# Drosophila melanogaster Gs2, Glutamine synthetase 2 cytoplasmic

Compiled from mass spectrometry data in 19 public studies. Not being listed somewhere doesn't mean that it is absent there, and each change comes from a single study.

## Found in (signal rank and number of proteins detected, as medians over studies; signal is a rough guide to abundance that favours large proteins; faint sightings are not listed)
  head: #46 of 5300 (3 studies, 26 to 110)
  trachea: #44 of 700 (1 study)
  prepupa: #180 of 6900 (1 study)
  whole body: #130 of 2500 (4 studies, 70 to 300)
  larva: #260 of 5100 (2 studies, 150 to 360)
  midgut: #230 of 1400 (3 studies, 140 to 400)
  female reproductive tract: #250 of 1700 (1 study)
  flight muscle: #440 of 2200 (1 study)
  testis: #1300 of 5700 (1 study)
  male accessory gland: #710 of 1500 (1 study)

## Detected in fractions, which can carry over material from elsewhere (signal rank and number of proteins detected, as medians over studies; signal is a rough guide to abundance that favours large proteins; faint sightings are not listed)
  brain, mitochondria: #6 of 2000 (1 study)
  Kc167 cells, nucleus: #860 of 3600 (1 study)

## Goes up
  fat body of third instar Drosophila melanogaster larvae | POLγ exonuclease-deficient mtDNA mutator vs tamas wild-type control | 1.9x (n=4)
  dissected guts of adult male Drosophila melanogaster | P. entomophila infection (6 h) vs uninfected | 2.4x (n=5)
  dissected guts of adult male Drosophila melanogaster | P. entomophila infection (16 h) vs uninfected | 3.2x (n=5)
  dissected guts of adult female Drosophila melanogaster | P. entomophila infection (16 h) vs uninfected | 2.9x (n=5)
  midguts of w1118 Drosophila melanogaster animals | 0 h RPF vs -4 h RPF | 1.7x (n=4)
  Drosophila S2R+ cells | Fl(2)d knockdown vs lacZ control knockdown | 2.2x (n=4)

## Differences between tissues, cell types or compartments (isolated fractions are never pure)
  Drosophila melanogaster | jump muscle vs flight muscle | 1.7x lower (n=2)